# Neurospora crassa NCU03151 – Peroxisomal membrane protein

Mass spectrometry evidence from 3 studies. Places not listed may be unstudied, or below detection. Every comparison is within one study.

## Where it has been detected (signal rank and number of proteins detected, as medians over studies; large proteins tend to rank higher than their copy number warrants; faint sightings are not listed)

cultured cells	#490 of 3200 (2 studies, 290 to 680)
mycelium	#820 of 3600 (1 study)
conidia	#1100 of 3600 (1 study)